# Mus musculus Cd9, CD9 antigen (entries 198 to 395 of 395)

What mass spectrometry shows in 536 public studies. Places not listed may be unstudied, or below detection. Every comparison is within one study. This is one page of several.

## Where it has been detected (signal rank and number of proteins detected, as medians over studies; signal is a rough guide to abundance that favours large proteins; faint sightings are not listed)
alveolar type 2 cells: rank 2500 of 3700 (1 study)
KP-1 cells: rank 2500 of 3600 (1 study)
thymus: rank 3800 of 7900 (2 studies, 2800 to 4800)
bEnd.3 cells: rank 3100 of 5300 (2 studies, 2700 to 3500)
T cells: rank 3400 of 6100 (1 study)
LM3 cells: rank 3300 of 5800 (1 study)
lymph node T cells: rank 3600 of 7000 (1 study)
cancer-associated fibroblasts: rank 3200 of 5500 (1 study)
large intestine: rank 3700 of 7300 (1 study)
spermatogonia: rank 3400 of 5900 (2 studies, 2500 to 4300)
jejunum: rank 3900 of 7600 (2 studies, 1700 to 6000)
BMA3.1A7 cells: rank 3300 of 5500 (1 study)
colon epithelium (Mus musculus with Citrobacter rodentium): rank 3600 of 6300 (1 study)
primary neurons: rank 4300 of 9200 (1 study)
left ventricle: rank 3200 of 4900 (3 studies, 2500 to 3400)
splenic red pulp macrophages: rank 3700 of 6400 (1 study)
pancreatic islets: rank 4000 of 7200 (4 studies, 2400 to 5000)
testis: rank 4500 of 8400 (3 studies, 3100 to 7300)
B16-F10 cells: rank 4200 of 7400 (1 study)
cortical neurons: rank 3900 of 6000 (1 study)
CD8+ T cells: rank 4400 of 7700 (3 studies, 2100 to 5100)
ML-1 cells: rank 4300 of 7000 (1 study)
NSC-34 cells: rank 4300 of 6300 (1 study)
spermatocytes: rank 4800 of 7000 (1 study)
blood progenitor cells: rank 5700 of 8300 (1 study)

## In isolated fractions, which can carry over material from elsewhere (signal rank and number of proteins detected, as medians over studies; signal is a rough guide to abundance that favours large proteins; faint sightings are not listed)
sciatic nerve, myelin: rank 6 of 1000 (1 study)
67NR cells, extracellular vesicles: rank 7 of 510 (1 study)
tail tendon, soluble fraction: rank 26 of 2600 (1 study)
RAW264.7 cells, exosomes: rank 18 of 790 (1 study)
HCA1 hepatocellular carcinoma cells, extracellular vesicles: rank 16 of 560 (1 study)
MC3T3-E1 cells, matrix vesicles: rank 29 of 1600 (1 study)
K7M2 cells, extracellular vesicles: rank 20 of 700 (1 study)
dental epithelium, nucleus: rank 36 of 2000 (1 study)
bone marrow-derived macrophages, phagosomes: rank 40 of 2100 (1 study)
tail tendon, high salt/SDS extract: rank 32 of 1100 (1 study)
brain and spinal cord, myelin: rank 80 of 4400 (1 study)
bronchoalveolar lavage fluid, extracellular vesicles: rank 21 of 220 (1 study)
4T1 cells, small extracellular vesicles: rank 100 of 3300 (2 studies, 32 to 170)
brain endothelial cells, extracellular vesicles: rank 150 of 4900 (1 study)
Melan-A cells, extracellular vesicles: rank 61 of 830 (1 study)
cultured cancer cell lines, extracellular vesicles: rank 88 of 1400 (1 study)
brain, myelin: rank 63 of 640 (5 studies, 41 to 140)
E0771 LM2 cells, plasma membrane: rank 150 of 3300 (1 study)
4T1 cells, big extracellular vesicles: rank 69 of 620 (1 study)
blood plasma, extracellular vesicles: rank 110 of 1500 (3 studies, 32 to 470)
B16-F10 cells, extracellular vesicles: rank 100 of 1300 (1 study)
C2C12 cells, cytoplasm: rank 260 of 6900 (1 study)
induced regulatory T cells, cell surface: rank 180 of 2400 (1 study)
brain, extracellular vesicles: rank 180 of 2100 (3 studies, 160 to 260)
splenic dendritic cells, plasma membrane: rank 180 of 1400 (1 study)
bone marrow-derived dendritic cells, phagosomes: rank 230 of 2300 (1 study)
dental epithelium, cytoplasm: rank 140 of 790 (1 study)
T-cell blasts, exosomes: rank 280 of 3100 (1 study)
RAW264.7 osteoclast-like cells, extracellular vesicles: rank 120 of 610 (1 study)
4T1 cells, extracellular vesicles: rank 190 of 1100 (1 study)
C2C12 myotubes, culture medium: rank 210 of 1200 (1 study)
pancreatic cancer cells, cell surface: rank 160 of 590 (1 study)
COPI vesicles: rank 160 of 560 (1 study)
brain, RNA-bound proteins (XRNAX): rank 180 of 670 (1 study)
MC3T3-E1 osteoblasts, extracellular vesicles: rank 190 of 650 (1 study)
8661 pancreatic cancer cells, culture medium: rank 410 of 2600 (1 study)
heart, mitochondria: rank 360 of 2000 (1 study)
spinal cord, insoluble fraction: rank 520 of 3800 (1 study)
dermal microvascular endothelial cells, extracellular vesicles: rank 490 of 3300 (1 study)
stem cells, chromatin: rank 620 of 4300 (1 study)
striatum, synaptosomes: rank 890 of 7800 (1 study)
lung, extracellular vesicles: rank 620 of 3600 (1 study)
GT1-7 cells, light organelle pellet: rank 620 of 3500 (1 study)
MH-S cells, extracellular vesicles: rank 690 of 4300 (1 study)
9091 pancreatic cancer cells, culture medium: rank 580 of 2700 (1 study)
brain microvessels, microvascular fragments: rank 1100 of 9100 (1 study)
cerebral cortex, synaptoneurosomes: rank 550 of 2300 (1 study)
cytotoxic T cells, extracellular vesicles: rank 450 of 1500 (1 study)
adipocytes, extracellular vesicles: rank 490 of 1800 (1 study)
lung, insoluble fraction: rank 540 of 2000 (1 study)
T-cell blasts, T-cell immunological synaptosomes: rank 700 of 3300 (1 study)
hippocampus, P2 membrane fraction: rank 710 of 2900 (1 study)
hippocampus, synaptosomes: rank 1200 of 8100 (1 study)
cerebral cortex, synaptosomes: rank 1300 of 8100 (1 study)
heart left ventricle, soluble fraction: rank 930 of 3800 (1 study)
gonadal white adipocytes, culture medium: rank 1300 of 6900 (1 study)
striatum, synaptic membranes: rank 870 of 3000 (1 study)
inferior colliculus, synaptosome-enriched P2 fraction: rank 1100 of 4700 (1 study)
brain, synaptoneurosomes: rank 1100 of 4300 (1 study)
embryonic stem cells, nuclear extract: rank 1100 of 3800 (1 study)
C2C12 cells, nucleus: rank 1400 of 5800 (1 study)
hippocampus, cytosol: rank 2000 of 7800 (1 study)

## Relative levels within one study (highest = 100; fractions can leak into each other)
glomerular endothelial cells 100, podocytes 12
brain 100, kidney 45, liver 11
lung 100, kidney 4, spleen 2
cultured microglia 100, microglia 18, BV-2 cells 17
cerebellum 100, hippocampus 64, cerebral cortex 43
lung 100, subcutaneous white adipose tissue 62, brain 60, spleen 53, down to kidney 15
sciatic nerve 100, dorsal root ganglion 49, paw skin 14, dorsal spinal cord 13
fractions of neural stem cells: nucleus 100, cytosol 4, whole 3
septum 100, striatum 99, tectum 97, cerebellum 56, down to olfactory bulb 37
fractions of 4T1 cells: small extracellular vesicles 100, motile vesicles 12, large extracellular vesicles 9, 2800 g pellet 7, down to blebbisomes 5

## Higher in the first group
primary B cells from mouse lymph nodes | activated vs naive | quantified only in Activated control (n=3)
B cells purified from lymph nodes of adult C57BL/6 mice | anti-CD40 (40 h) vs naive | quantified only in CD40 (n=3)
B cells purified from lymph nodes of adult C57BL/6 mice | anti-IgM + anti-CD40 + IL-4 (40 h) vs naive | quantified only in IgM + CD40 + IL-4 (n=3)
B cells purified from lymph nodes of adult C57BL/6 mice | anti-IgM + IL-4 (40 h) vs naive | quantified only in IgM + IL-4 (n=3)
membrane fraction of bone marrow cells from INR leukemic mice co-cultured with bone marrow endothelial cells | Compound 27 Elovl1 inhibitor (7 days) vs vehicle | 1.6x (n=3)
brain of C57BL/6J mice | 4 weeks vs 1 week of age | 2.1x (n=9)
crude synaptic vesicle fraction from brains of mice | 3 months vs 1 month old, wild type | 2x (n=3)
brain of adult male C57BL/6 mice | repetitive mild closed head injury with vehicle vs naive uninjured | 1.5x (n=4)
C2C12 mouse myoblast cell lysates | Igf2 GGCT motif deletion vs wild type | 1.9x
mouse CD8 T cells activated and expanded in culture for 8 days | Dot1l knockout vs wild type | 1.7x (n=4)
CD8 T cells from spleen of mice | Ant2 knockout vs wild type | quantified only in Ant2 knockout (n=5)
mouse embryonic fibroblasts and early iPSC colonies during reprogramming with Yamanaka factors | day 3 vs day 0 of reprogramming, wild-type | 2x (n=3)
mouse embryonic fibroblasts and early iPSC colonies during reprogramming with Yamanaka factors | day 3 vs day 0 of reprogramming, CYLD-deficient | 1.6x (n=3)
immortalized mouse embryonic fibroblasts | Clpp knockout plus Lonp1 knockdown vs control | 1.7x (n=3)
mouse EPP2 pancreatic cancer cells with doxycycline-induced Cas9 | Elp3 knockout vs control, both with 50 nM rapamycin | 1.7x (n=5)
mouse EPP2 pancreatic cancer cells with doxycycline-induced Cas9 | 50 nM rapamycin (40 h) vs DMSO in Elp3 knockout cells | 1.6x (n=5)
gastrocnemius muscle of adult male mice | muscle-specific Taz knockout vs wild type, both on high-fat diet with fish oil | 1.8x (n=4)
heart tissue of mice | heterozygous Chchd10 mutant knock-in vs wild type | 1.4x (n=4)
NP-40 soluble fraction of left ventricles of 14-17 week old mice | Rbm20 P635L knock-in vs wild type | 1.4x (n=6)
NP-40 soluble fraction of left ventricles of 14-17 week old mice | Rbm20 R636Q knock-in vs wild type | 1.3x (n=6)
primary hepatocytes isolated from mouse liver, cultured | Lrrc58 siRNA A vs scramble siRNA | 1.4x (n=5)
primary hepatocytes isolated from mouse liver, cultured | Lrrc58 siRNA B vs scramble siRNA | 1.4x (n=5)
kidney of adult mice | unilateral ureteral obstruction vs sham operation | 1.8x (n=5)
kidney of 21-month-old male C57BL/6J mice | young plasma sEV injection vs PBS injection | 1.5x (n=4)
kidney of C57BL/6J mice | 4 weeks vs 1 week of age | 1.7x (n=10)
liver of male C57BL/6 mice | CCl4 vs olive oil control | 1.6x (n=3)
liver of adult male CD2F1 mice | C26 tumour-bearing cachexia vs PBS control, both vehicle-treated | 2x (n=4)
liver of adult male mice | fast food-mimicking diet vs low-fat diet, both at 22 °C for 24 weeks | 2x (n=6)
cultured primary mouse mast cells | IgE and IL-4 vs untreated | 1.5x (n=4)
cultured primary mouse mast cells | IL-4 and IL-33 vs untreated | 1.6x (n=4)
mouse embryonic fibroblast (MEF) cells | osmotic stress (sucrose 450 mosm/L, 24 h) vs control medium, both mock transfected | 2.5x (n=5)
mouse embryonic fibroblast (MEF) cells | osmotic stress (sucrose 450 mosm/L, 24 h) vs control medium, both Bpgm knockdown | 6.7x (n=5)
CD11b-positive microglia isolated from cerebrum of mice | APP NL-G-F knock-in vs wild type, 12 months old | 1.6x (n=3)
oocyte-like cells (mini-oocytes) induced in culture from mouse embryonic stem cells vs fully grown oocytes collected from ovaries of mice | 4F mini-oocytes (day 21) vs in vivo fully grown oocytes | 5.7x (n=3)
oocyte-like cells (mini-oocytes) induced in culture from mouse embryonic stem cells vs fully grown oocytes collected from ovaries of mice | 8F mini-oocytes (day 21) vs in vivo fully grown oocytes | 5.2x (n=3)
mouse NIH-3T3 fibroblasts | valinomycin with oleic acid vs valinomycin alone | quantified only in Valinomycin + oleic acid (n=3)
oocytes isolated from mouse ovaries | postnatal day 5 vs day 2 | 1.9x (n=6)
oocytes isolated from mouse ovaries | postnatal day 10 vs day 5 | 1.6x (n=6)
pancreas of mice | cerulein-induced acute pancreatitis vs sham | 1.6x (n=6)
serum-free conditioned medium of mouse RAW264.7 macrophage cells | DMXAA (4 h) vs DMSO | 1.5x (n=3)
neural retina of mice | AdipoR1 knockout vs wild type | 2.1x (n=6)
retinas of young adult C57BL/6J mice raised in the dark until P28 then in cyclic light | rd10 retinal degeneration vs wild type | 1.7x (n=6)
right ventricle of mice | Pkp2 conditional knockout vs control | 1.5x (n=5)
spleen of C57BL/6J mice | 4 weeks vs 1 week of age | 1.9x (n=10)
triceps muscle of mice | exercise training vs sedentary | 1.6x (n=5)

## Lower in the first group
splenic CD23+ B cells from mice, purified and stimulated in vitro | TLR9 ligand added vs none, in wild-type B cells stimulated with anti-IgM and anti-CD40 | 1.6x (n=4)
splenic CD23+ B cells from mice, purified and stimulated in vitro | TLR9 ligand added vs none, in Rock1 knockout B cells stimulated with anti-IgM and anti-CD40 | 1.7x (n=4)
blood plasma of C57BL/6 (Black) mice | 5 days after Trypanosoma brucei brucei infection vs before infection, in control Black mice | quantified only in Black, uninfected (n=4)
bone marrow-derived macrophages from mice | LPS (24 h) vs untreated, wild type | 2.1x (n=3)
bone marrow-derived macrophages differentiated in vitro with M-CSF from C57BL/6J mice | LPS (10 ng/ml, 24 h) vs untreated | 3.1x (n=4)
cerebral cortex of 10-day-old mice | Pex2 knockout vs control | 1.5x (n=5)
EpCAM+ colonic epithelial cells sorted from distal colon of C57BL/6 mice | wild-type C. rodentium-attached cells (6 dpi) vs uninfected | 1.5x (n=3)
cultured mouse cells with wild-type ZNG1 | Beng50 vs untreated, wild-type cells | 3x (n=4)
mouse embryonic stem cells (E14TG2a) differentiated towards epiblast-like cells | 48 h of epiblast-like cell induction vs untreated | 4.1x (n=4)
mouse embryonic stem cells (E14TG2a) differentiated towards epiblast-like cells | 72 h of epiblast-like cell induction vs untreated | 6.9x (n=4)
mouse E14Tg2a embryonic stem cells | serum/LIF steady state vs 2iL ground state | 1.8x (n=3)
mouse E14Tg2a embryonic stem cells | CHIR99021 only (PD0325901 withdrawn) for 1 day vs 2iL | 1.6x (n=3)
epiblast-like cells differentiated for 48 h from mouse J1 embryonic stem cells vs naive mouse J1 embryonic stem cells cultured in 2i/LIF | epiblast-like cells (48 h differentiation) vs naive embryonic stem cells, both wild type | 5.1x (n=3)
mouse embryonic stem cell-derived gastruloids | 48 h vs 0 h | 3.4x (n=3)
mouse embryonic stem cell-derived gastruloids | 72 h vs 0 h | 3.4x (n=3)
mouse embryonic stem cell-derived gastruloids | 96 h vs 0 h | 12x (n=3)
mouse embryonic stem cell-derived gastruloids | 120 h vs 0 h | quantified only in 0 h (n=3)
hippocampus of 10-week-old male mice | CMTR1 conditional knockout (Emx1-Cre) vs wild type | 1.4x (n=4)
intestinal epithelial cells isolated from the colon of mice | wild-type Citrobacter rodentium infection vs uninfected | 2x (n=2)
extracellular vesicles from J774 mouse macrophage cultures | Coxiella burnetii infection vs uninfected | 3.4x
late 1-cell embryos of B6D2F1 mice vs metaphase II oocytes of B6D2F1 mice | late 1-cell embryos vs MII oocytes | 1.8x (n=2)
Lin-negative leukemia stem cells sorted from spleens of leukemic mice | Slc6a6 (TauT) knockout vs wild type | 1.5x (n=5)
liver tissue of adult male C57BL/6N mice on a high-fat diet vs liver tissue of adult male C57BL/6N mice on a chow diet | high-fat diet vs chow diet, both vehicle-treated | 1.6x (n=3)
liver of C57BL/6J mice | 4 weeks vs 1 week of age | 2.4x (n=10)
lung of adult C57BL/6J mice | bleomycin (21 days) vs PBS, in wild type | 1.4x (n=3)
mouse macrophages in culture | Neisseria OMVs (50 µg/mL, 24 h) vs PBS | 1.9x (n=3)
mouse NIH-3T3 fibroblasts | valinomycin vs vehicle | quantified only in DMSO control (n=3)
mouse NIH/3T3 fibroblasts | cycloheximide vs control | 4.1x (n=4)
oocytes isolated from mouse ovaries | postnatal day 15 vs day 10 | 2.2x (n=6)
sciatic nerve of 4-week-old male mice | spared nerve injury vs sham surgery, 14 days after | 1.8x (n=6)
sciatic nerve tissue of adult mice | high-pain neuromas vs uninjured intact nerves | 1.3x (n=6)
in vitro cultured undifferentiated spermatogonia from mouse testis | retinoic acid (36 h) vs untreated | 1.3x (n=3)
superior mesenteric artery of 14-week-old mice | smooth muscle-specific LRP1 knockout vs wild type | 2.7x (n=4)

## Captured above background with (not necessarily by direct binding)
probe-labelled protein pull-downs from mouse PDA530 Met pancreatic cancer cells overexpressing ZDHHC20 | ZDHHC20 Y181G vs wild-type ZDHHC20, both with C18-Bz palmitate probe | quantified only in Y181G ZDHHC20 (n=4)
sciatic nerve axoplasm of mice, pulled down with biotinylated RNA | B2 SINE 3' fragment RNA pull-down vs biotin-only pull-down | 2.3x (n=3)

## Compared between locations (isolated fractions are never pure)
Mus musculus 4T1 cells | big EVs vs small EVs | 2.4x lower (n=3)
extracellular vesicles from mouse 4T1 breast cancer cells | MoVes vs small EVs | 7.5x lower (n=3)
Mus musculus | isolated brain endothelial cells vs full brain tissue | 2.4x lower (n=4)
Mus musculus | distal vs proximal colon epithelium | 2.4x higher (n=4)
Mus musculus | dorsal spinal cord vs dorsal root ganglia | 3.5x lower (n=6)
FACS-sorted cells from mouse embryonic stem cell-derived gastruloids | BFP-positive vs reporter-negative cells | quantified only in BFP-positive (n=3)
Mus musculus | kidney vs brain | 2.2x lower (n=2)
Mus musculus | kidney vs brain | 1.5x lower (n=2)
Mus musculus | liver vs brain | 9.4x lower (n=2)
Mus musculus | lung vs kidney | 21x higher (n=3)
Mus musculus nuclear extract | lung vs liver, ZT10 | quantified only in Lung ZT10 (n=3)
mouse neural stem cells | nucleus vs whole cell input | 30x higher (n=4)
mouse neural stem cells | nucleus vs cytosol | 27x higher (n=4)
Mus musculus | pDC vs cDC1 | 5.1x lower (n=4)
Mus musculus | pDC vs cDC2 | 2.3x lower (n=4)
Mus musculus | podocytes vs endothelial cells | 8x lower (n=5)
Mus musculus | outer nuclear layer vs photoreceptor segments, in control mice | 4x higher (n=6)
heart tissue of mice | right atrium vs right ventricle | 8.3x higher (n=3)
Mus musculus T-cell blasts | TIS vs parental cell lysate | 50x higher (n=3)
Mus musculus T-cell blasts | exosomes vs parental cell lysate | 76x higher (n=3)
soleus muscle of mice, dissected into parts | tendon vs central muscle | quantified only in tendon (n=4)